# Histidinol-phosphatase (HIS2), Saccharomyces cerevisiae [P38635]

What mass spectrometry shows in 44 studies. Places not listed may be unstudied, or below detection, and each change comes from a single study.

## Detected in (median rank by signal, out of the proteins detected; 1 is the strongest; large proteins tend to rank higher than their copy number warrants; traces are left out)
- colonies: rank 1200 of 2500 (1 study)
- cultured cells: rank 2000 of 3600 (39 studies, middle half 1600 to 2200)

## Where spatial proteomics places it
- cytosol: yeast cells

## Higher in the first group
- Saccharomyces cerevisiae cells grown in synthetic complete glucose medium | ups1Δ vs wild type | 1.6x (n=4)
- clarified lysate of Saccharomyces cerevisiae BY4742 cells from log-phase culture | desiccated and rehydrated soluble fraction vs total lysate | 2.8x (n=3)
- haploid Saccharomyces cerevisiae cells grown in SCD medium | prior heat shock vs no heat shock, 1 h glucose starvation | 2.5x (n=4)